Title: Oxidized phospholipids in human MDA-MB-231 breast cancer cells after 2 h with 3 µM iron(III) salophene complex 2 versus DMSO

Triple-negative MDA-MB-231 breast cancer cells were treated for 2 h with 3 µM of compound 2, an iron(III) complex of the salophene ligand N,N'-disalicylidene-1,2-phenylenediamine, or with DMSO vehicle alone. Such iron complexes can undergo redox cycling and are thought to trigger ferroptosis, an iron-dependent cell death driven by the peroxidation of membrane lipids. The assay targeted oxidized PC, PE and PI molecules in which an arachidonic (20:4) or adrenic (22:4) acyl chain has gained one to three oxygens.

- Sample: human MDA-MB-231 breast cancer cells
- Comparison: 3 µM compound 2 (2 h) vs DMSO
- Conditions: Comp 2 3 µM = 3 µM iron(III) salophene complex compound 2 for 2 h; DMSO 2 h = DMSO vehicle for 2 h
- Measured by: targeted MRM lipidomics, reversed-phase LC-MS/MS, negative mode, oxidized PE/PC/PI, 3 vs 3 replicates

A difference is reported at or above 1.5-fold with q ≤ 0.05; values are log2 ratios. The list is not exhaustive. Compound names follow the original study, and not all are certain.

Of 33 compounds tested, 31 were higher and 1 lower in “Comp 2 3 µM” than in “DMSO 2 h”.

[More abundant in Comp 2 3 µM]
compound,log2 fold change
PE 18:0/22:4;O3 (tentative),+6.1
PC 18:1/20:4;O3,+6.0
PI 18:1/20:4;O2,+5.7
PI 18:0/20:4;O3,+5.6
PC 16:0/20:4;O3,+5.2
PC 18:0/20:4;O3,+5.0
PI 18:0/22:4;O3 (tentative),+4.9
PE 18:1/20:4;O3,+4.6
PC 16:0/22:4;O2 (tentative),+4.5
PI 18:1/20:4;O3,+4.5
PE 18:0/20:4;O3,+4.4
PI 18:0/20:4;O2,+4.3
PC 18:1/20:4;O2,+4.1
PI 18:1/20:4;O,+3.7
PI 18:0/22:4;O2 (tentative),+3.0
PE 16:0/20:4;O,+3.0
PI 16:0/20:4;O,+2.9
PE 18:0/22:4;O2 (tentative),+2.9
PE 18:1/20:4;O2,+2.7
PC 18:0/20:4;O2,+2.7
PE 18:0/20:4;O2,+2.5
PE 16:0/22:4;O,+2.4
PE 18:1/20:4;O,+2.3
PI 18:0/20:4;O,+2.3
PC 16:0/20:4;O2,+2.1
PI 16:0/20:4;O3,+2.1
PI 18:0/22:4;O,+2.0
PC 16:0/20:4;O,+1.8
PC 18:0/20:4;O,+1.8
PC 18:1/20:4;O,+1.6
PE 18:0/20:4;O,+1.3

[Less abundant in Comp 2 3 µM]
metabolite,log2 fold change
PC 18:0/22:4;O,-1.2

Oxidation products of all three phospholipid classes go up together. The tri-oxygenated (hydroperoxy-hydroxy type) species such as PE 18:0/22:4;O3 and PC 18:1/20:4;O3 show the steepest rises, while mono-oxygenated PC species change least. Assignments of the 22:4-containing species are tentative.